Gallus gallus FBXO22 (FIST_C domain-containing protein)

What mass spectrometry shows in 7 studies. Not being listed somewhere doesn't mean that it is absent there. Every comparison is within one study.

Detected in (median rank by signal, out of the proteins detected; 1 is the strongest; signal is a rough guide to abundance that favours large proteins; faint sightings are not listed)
- chondrogenic micromass culture  #1800 of 5900 (1 study)
- bursa of Fabricius (Gallus gallus with Reticuloendotheliosis virus)  #2000 of 5600 (1 study)
- DT40 cells  #2500 of 5100 (2 studies, 1700 to 3200)
- liver  #2600 of 5300 (1 study)
- brain  #2900 of 6300 (1 study)
- midbrain  #3300 of 5800 (1 study)

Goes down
- day 6 vs day 1 of chondrogenic culture, in chondrogenic micromass cultures from chicken embryonic limb bud chondroprogenitor cells: 2x (n=3)